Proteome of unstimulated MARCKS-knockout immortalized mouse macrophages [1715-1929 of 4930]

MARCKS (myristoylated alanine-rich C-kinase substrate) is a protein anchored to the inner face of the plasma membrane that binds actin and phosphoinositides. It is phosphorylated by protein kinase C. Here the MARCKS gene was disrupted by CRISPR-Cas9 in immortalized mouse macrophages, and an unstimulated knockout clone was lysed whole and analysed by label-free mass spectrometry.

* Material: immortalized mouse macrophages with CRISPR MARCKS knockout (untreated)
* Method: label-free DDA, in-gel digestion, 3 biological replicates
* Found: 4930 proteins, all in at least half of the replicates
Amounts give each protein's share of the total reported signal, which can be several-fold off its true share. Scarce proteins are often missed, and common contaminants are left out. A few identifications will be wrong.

* Rraga – Ras-related GTP-binding protein A | 68 ppm
* Mrps27 – Small ribosomal subunit protein mS27 | 68 ppm
* Rbpj – Recombining binding protein suppressor of hairless | 68 ppm
* Dnajc24 – DnaJ homolog subfamily C member 24 | 67 ppm
* Snrpe – Small nuclear ribonucleoprotein E | 67 ppm
* Tbc1d22a – TBC1 domain family member 22A | 67 ppm
* Lsm4 – U6 snRNA-associated Sm-like protein LSm4 | 67 ppm
* S100a6 – Protein S100-A6 | 67 ppm
* Scamp3 – Secretory carrier-associated membrane protein 3 | 67 ppm
* Tdrkh – Tudor and KH domain-containing protein | 67 ppm
* Rad50 – DNA repair protein RAD50 | 67 ppm
* Snx8 – Sorting nexin-8 | 67 ppm
* Usp7 – Ubiquitin carboxyl-terminal hydrolase 7 | 67 ppm
* Mmut – Methylmalonyl-CoA mutase, mitochondrial | 67 ppm
* Gak – Cyclin-G-associated kinase | 67 ppm
* Hspbp1 – Hsp70-binding protein 1 | 66 ppm
* Sec11a – Signal peptidase complex catalytic subunit SEC11A | 66 ppm
* Wdr48 – WD repeat-containing protein 48 | 66 ppm
* Usp4 – Ubiquitin carboxyl-terminal hydrolase 4 | 66 ppm
* Vps35l – VPS35 endosomal protein-sorting factor-like | 66 ppm
* Prpsap1 – Phosphoribosyl pyrophosphate synthase-associated protein 1 | 66 ppm
* Hsd17b11 – Estradiol 17-beta-dehydrogenase 11 | 66 ppm
* Rab18 – Ras-related protein Rab-18 | 66 ppm
* Vav3 – Guanine nucleotide exchange factor VAV3 | 66 ppm
* Ptpn12 – Tyrosine-protein phosphatase non-receptor type 12 | 66 ppm
* Raf1 – RAF proto-oncogene serine/threonine-protein kinase | 66 ppm
* Ndufv2 – NADH dehydrogenase [ubiquinone] flavoprotein 2, mitochondrial | 66 ppm
* Ipo11 – Importin-11 | 66 ppm
* Cpsf2 – Cleavage and polyadenylation specificity factor subunit 2 | 66 ppm
* Tm9sf2 – Transmembrane 9 superfamily member 2 | 65 ppm
* Kctd12 – BTB/POZ domain-containing protein KCTD12 | 65 ppm
* Emd – Emerin | 65 ppm
* Gss – Glutathione synthetase | 65 ppm
* Ndufa13 – NADH dehydrogenase [ubiquinone] 1 alpha subcomplex subunit 13 | 65 ppm
* Stxbp3 – Syntaxin-binding protein 3 | 65 ppm
* Uck2 – Uridine-cytidine kinase 2 | 65 ppm
* B4galnt1 – Beta-1,4 N-acetylgalactosaminyltransferase 1 | 65 ppm
* Utp4 – U3 small nucleolar RNA-associated protein 4 homolog | 64 ppm
* Rad21 – Double-strand-break repair protein rad21 homolog | 64 ppm
* Ndufa12 – NADH dehydrogenase [ubiquinone] 1 alpha subcomplex subunit 12 | 64 ppm
* Prmt3 – Protein arginine N-methyltransferase 3 | 64 ppm
* Ugt1a7 – UDP-glucuronosyltransferase 1A7 | 64 ppm
* Acsl5 – Long-chain-fatty-acid--CoA ligase 5 | 64 ppm
* Tbca – Tubulin-specific chaperone A | 64 ppm
* Usp10 – Ubiquitin carboxyl-terminal hydrolase 10 | 64 ppm
* Memo1 – Protein MEMO1 | 64 ppm
* Pdlim5 – PDZ and LIM domain protein 5 | 63 ppm
* Pin1 – Peptidyl-prolyl cis-trans isomerase NIMA-interacting 1 | 63 ppm
* Pura – Transcriptional activator protein Pur-alpha | 63 ppm
* Synj1 – Synaptojanin-1 | 63 ppm
* Aldh16a1 – Aldehyde dehydrogenase family 16 member A1 | 63 ppm
* Cfdp1 – Craniofacial development protein 1 | 63 ppm
* Parp3 – Protein mono-ADP-ribosyltransferase PARP3 | 63 ppm
* Gtf2h2 – General transcription factor IIH subunit 2 | 63 ppm
* Pigt – GPI-anchor transamidase component PIGT | 63 ppm
* Akr1e2 – 1,5-anhydro-D-fructose reductase | 63 ppm
* Gatad2b – Transcriptional repressor p66-beta | 63 ppm
* Mapkapk2 – MAP kinase-activated protein kinase 2 | 63 ppm
* Pbdc1 – Protein PBDC1 | 63 ppm
* Tmx1 – Thioredoxin-related transmembrane protein 1 | 63 ppm
* Plk1 – Serine/threonine-protein kinase PLK1 | 63 ppm
* Fibp – Acidic fibroblast growth factor intracellular-binding protein | 62 ppm
* Polr2e – DNA-directed RNA polymerases I, II, and III subunit RPABC1 | 62 ppm
* Arfgap2 – ADP-ribosylation factor GTPase-activating protein 2 | 62 ppm
* Wdr46 – WD repeat-containing protein 46 | 62 ppm
* Ndufb4 – NADH dehydrogenase [ubiquinone] 1 beta subcomplex subunit 4 | 62 ppm
* Cbfb – Core-binding factor subunit beta | 62 ppm
* Iqgap2 – Ras GTPase-activating-like protein IQGAP2 | 62 ppm
* Wdr74 – WD repeat-containing protein 74 | 62 ppm
* Tmco1 – Calcium load-activated calcium channel | 62 ppm
* Nptn – Neuroplastin | 62 ppm
* Pcyt2 – Ethanolamine-phosphate cytidylyltransferase | 62 ppm
* Lpxn – Leupaxin | 62 ppm
* Nploc4 – Nuclear protein localization protein 4 homolog | 62 ppm
* Itga6 – Integrin alpha-6 | 61 ppm
* Clta – Clathrin light chain A | 61 ppm
* Rbm12 – RNA-binding protein 12 | 61 ppm
* Lig3 – DNA ligase 3 | 61 ppm
* Bnip1 – Vesicle transport protein SEC20 | 61 ppm
* Tnfaip8l2 – Tumor necrosis factor alpha-induced protein 8-like protein 2 | 61 ppm
* Spcs3 – Signal peptidase complex subunit 3 | 61 ppm
* Emc7 – Endoplasmic reticulum membrane protein complex subunit 7 | 61 ppm
* Aaas – Aladin | 61 ppm
* Gnai3 – Guanine nucleotide-binding protein G(i) subunit alpha-3 | 61 ppm
* Sh3gl1 – Endophilin-A2 | 61 ppm
* Smpd4 – Sphingomyelin phosphodiesterase 4 | 61 ppm
* Sf1 – Splicing factor 1 | 61 ppm
* Msto1 – Protein misato homolog 1 | 61 ppm
* Sun2 – SUN domain-containing protein 2 | 61 ppm
* Akirin2 – Akirin-2 | 60 ppm
* Rasa3 – Ras GTPase-activating protein 3 | 60 ppm
* Calu – Calumenin | 60 ppm
* Cttnbp2nl – CTTNBP2 N-terminal-like protein | 60 ppm
* Abcc1 – Multidrug resistance-associated protein 1 | 60 ppm
* Mcl1 – Induced myeloid leukemia cell differentiation protein Mcl-1 homolog | 60 ppm
* Brap – BRCA1-associated protein | 60 ppm
* Naa10 – N-alpha-acetyltransferase 10 | 60 ppm
* Abi1 – Abl interactor 1 | 60 ppm
* Aldh4a1 – Delta-1-pyrroline-5-carboxylate dehydrogenase, mitochondrial | 60 ppm
* Krr1 – KRR1 small subunit processome component homolog | 60 ppm
* Pfdn1 – Prefoldin subunit 1 | 60 ppm
* Ep300 – Histone acetyltransferase p300 | 60 ppm
* Zc3h15 – Zinc finger CCCH domain-containing protein 15 | 60 ppm
* Luc7l3 – Luc7-like protein 3 | 60 ppm
* Nt5c3b – 7-methylguanosine phosphate-specific 5'-nucleotidase | 59 ppm
* Thoc2 – THO complex subunit 2 | 59 ppm
* Ndufs4 – NADH dehydrogenase [ubiquinone] iron-sulfur protein 4, mitochondrial | 59 ppm
* Rab24 – Ras-related protein Rab-24 | 59 ppm
* Ano6 – Anoctamin-6 | 59 ppm
* Psmd9 – 26S proteasome non-ATPase regulatory subunit 9 | 59 ppm
* Pafah1b2 – Platelet-activating factor acetylhydrolase IB subunit alpha2 | 59 ppm
* Armc1 – Armadillo repeat-containing protein 1 | 59 ppm
* Pi4ka – Phosphatidylinositol 4-kinase alpha | 59 ppm
* Sec61a1 – Protein transport protein Sec61 subunit alpha isoform 1 | 59 ppm
* Gmpr2 – GMP reductase 2 | 59 ppm
* Dhrs7 – Dehydrogenase/reductase SDR family member 7 | 59 ppm
* Tmem109 – Voltage-gated monoatomic cation channel TMEM109 | 59 ppm
* Ttf2 – Transcription termination factor 2 | 59 ppm
* Arhgap17 – Rho GTPase-activating protein 17 | 59 ppm
* Ppt1 – Palmitoyl-protein thioesterase 1 | 59 ppm
* Mmtag2 – Multiple myeloma tumor-associated protein 2 homolog | 58 ppm
* Trmt2a – tRNA (uracil-5-)-methyltransferase homolog A | 58 ppm
* Rpf2 – Ribosome production factor 2 homolog | 58 ppm
* Rab31 – Ras-related protein Rab-31 | 58 ppm
* Ascc1 – Activating signal cointegrator 1 complex subunit 1 | 58 ppm
* Celf2 – CUGBP Elav-like family member 2 | 58 ppm
* Sec23ip – SEC23-interacting protein | 58 ppm
* Tm9sf3 – Transmembrane 9 superfamily member 3 | 58 ppm
* Sin3a – Paired amphipathic helix protein Sin3a | 58 ppm
* Stard7 – StAR-related lipid transfer protein 7, mitochondrial | 58 ppm
* Plrg1 – Pleiotropic regulator 1 | 58 ppm
* Nup43 – Nucleoporin Nup43 | 57 ppm
* Orc2 – Origin recognition complex subunit 2 | 57 ppm
* Chmp3 – Charged multivesicular body protein 3 | 57 ppm
* Nop9 – Nucleolar protein 9 | 57 ppm
* Capn2 – Calpain-2 catalytic subunit | 57 ppm
* Tcof1 – Treacle protein | 57 ppm
* Ifitm3 – Interferon-induced transmembrane protein 3 | 57 ppm
* Pofut1 – GDP-fucose protein O-fucosyltransferase 1 | 57 ppm
* Trappc3 – Trafficking protein particle complex subunit 3 | 57 ppm
* Nup62 – Nuclear pore glycoprotein p62 | 57 ppm
* Arl8a – ADP-ribosylation factor-like protein 8A | 57 ppm
* Imp4 – U3 small nucleolar ribonucleoprotein protein IMP4 | 57 ppm
* Stat5a – Signal transducer and activator of transcription 5A | 57 ppm
* Nit1 – Deaminated glutathione amidase | 57 ppm
* Rrm2 – Ribonucleoside-diphosphate reductase subunit M2 | 57 ppm
* Gga2 – ADP-ribosylation factor-binding protein GGA2 | 57 ppm
* Nol10 – Nucleolar protein 10 | 57 ppm
* Usp25 – Ubiquitin carboxyl-terminal hydrolase 25 | 56 ppm
* Dgkz – Diacylglycerol kinase zeta | 56 ppm
* Surf6 – Surfeit locus protein 6 | 56 ppm
* Chchd3 – MICOS complex subunit Mic19 | 56 ppm
* Top2b – DNA topoisomerase 2-beta | 56 ppm
* Espl1 – Separin | 56 ppm
* Cisd2 – CDGSH iron-sulfur domain-containing protein 2 | 56 ppm
* Dip2b – Disco-interacting protein 2 homolog B | 56 ppm
* Exoc2 – Exocyst complex component 2 | 56 ppm
* Ppan – Suppressor of SWI4 1 homolog | 56 ppm
* Btk – Tyrosine-protein kinase BTK | 56 ppm
* Stx4 – Syntaxin-4 | 56 ppm
* Chmp4b – Charged multivesicular body protein 4b | 56 ppm
* Gys1 – Glycogen [starch] synthase, muscle | 56 ppm
* Gbe1 – 1,4-alpha-glucan-branching enzyme | 56 ppm
* Atp6ap1 – V-type proton ATPase subunit S1 | 56 ppm
* Lrrc20 – Leucine-rich repeat-containing protein 20 | 55 ppm
* Ppil1 – Peptidyl-prolyl cis-trans isomerase-like 1 | 55 ppm
* Xpo4 – Exportin-4 | 55 ppm
* Tns3 – Tensin-3 | 55 ppm
* Cmpk2 – UMP-CMP kinase 2, mitochondrial | 55 ppm
* Rbm3 – RNA-binding protein 3 | 55 ppm
* Man2a1 – Alpha-mannosidase 2 | 55 ppm
* Emb – Embigin | 55 ppm
* Emc2 – ER membrane protein complex subunit 2 | 55 ppm
* Rmdn3 – Regulator of microtubule dynamics protein 3 | 55 ppm
* Parvb – Beta-parvin | 55 ppm
* Ckb – Creatine kinase B-type | 55 ppm
* Mbnl1 – Muscleblind-like protein 1 | 55 ppm
* Clptm1 – Putative lipid scramblase CLPTM1 | 55 ppm
* Ncdn – Neurochondrin | 55 ppm
* Clpp – ATP-dependent Clp protease proteolytic subunit, mitochondrial | 55 ppm
* Uqcr10 – Cytochrome b-c1 complex subunit 9 | 55 ppm
* Rassf2 – Ras association domain-containing protein 2 | 55 ppm
* Magt1 – Dolichyl-diphosphooligosaccharide--protein glycosyltransferase subunit MAGT1 | 55 ppm
* Mtarc2 – Mitochondrial amidoxime reducing component 2 | 55 ppm
* Ints7 – Integrator complex subunit 7 | 55 ppm
* Nudt9 – ADP-ribose pyrophosphatase, mitochondrial | 55 ppm
* Dph1 – 2-(3-amino-3-carboxypropyl)histidine synthase subunit 1 | 55 ppm
* Gnaq – Guanine nucleotide-binding protein G(q) subunit alpha | 55 ppm
* Wdr5 – WD repeat-containing protein 5 | 55 ppm
* Arhgap45 – Rho GTPase-activating protein 45 | 55 ppm
* Ppp6c – Serine/threonine-protein phosphatase 6 catalytic subunit | 55 ppm
* Nup54 – Nuclear pore complex protein Nup54 | 55 ppm
* Acot7 – Cytosolic acyl coenzyme A thioester hydrolase | 55 ppm
* Impa2 – Inositol monophosphatase 2 | 55 ppm
* Cep55 – Centrosomal protein of 55 kDa | 55 ppm
* Pon3 – Serum paraoxonase/lactonase 3 | 54 ppm
* Tmed2 – Transmembrane emp24 domain-containing protein 2 | 54 ppm
* Slc25a1 – Tricarboxylate transport protein, mitochondrial | 54 ppm
* Stub1 – E3 ubiquitin-protein ligase CHIP | 54 ppm
* Fam162a – Protein FAM162A | 54 ppm
* Ufl1 – E3 UFM1-protein ligase 1 | 54 ppm
* Mak16 – Protein MAK16 homolog | 54 ppm
* Mtnd1 – NADH-ubiquinone oxidoreductase chain 1 | 54 ppm
* Klc1 – Kinesin light chain 1 | 54 ppm
* Prkaa1 – 5'-AMP-activated protein kinase catalytic subunit alpha-1 | 54 ppm
* Lrrc57 – Leucine-rich repeat-containing protein 57 | 54 ppm
* Racgap1 – Rac GTPase-activating protein 1 | 54 ppm
* Plekho2 – Pleckstrin homology domain-containing family O member 2 | 53 ppm
* Cybc1 – Cytochrome b-245 chaperone 1 | 53 ppm
* Msr1 – Macrophage scavenger receptor types I and II | 53 ppm
* Oasl1 – 2'-5'-oligoadenylate synthase-like protein 1 | 53 ppm
* Spag5 – Sperm-associated antigen 5 | 53 ppm
* Necap2 – Adaptin ear-binding coat-associated protein 2 | 53 ppm
* Hnrnpdl – Heterogeneous nuclear ribonucleoprotein D-like | 53 ppm
* Eloc – Elongin-C | 53 ppm